**Protein-L-isoaspartate O-methyltransferase (VIT_17s0000g09690) in Vitis vinifera [D7SHF0]**

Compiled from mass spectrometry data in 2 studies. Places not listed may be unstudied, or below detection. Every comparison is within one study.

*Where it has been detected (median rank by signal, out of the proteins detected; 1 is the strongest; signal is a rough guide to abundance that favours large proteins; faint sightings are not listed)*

  leaf [#880 of 2300 (1 study)]
  leaf petiole (Vitis vinifera with Grapevine red blotch virus) [#1200 of 4000 (1 study)]
  young leaf (Vitis vinifera with Grapevine red blotch virus) [#970 of 2400 (1 study)]
  leaf petiole [#1300 of 3900 (1 study)]
  young leaf [#1100 of 2400 (1 study)]
  berry mesocarp [#930 of 1400 (1 study)]
  leaf (Vitis vinifera with Grapevine red blotch virus) [#2000 of 3000 (1 study)]

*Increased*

  berry mesocarp of Niagara Rosada grapevine | veraison vs pre-veraison | 2.4-fold (n=3)
  berry mesocarp of Niagara Rosada grapevine | post-veraison vs pre-veraison | 3-fold (n=3)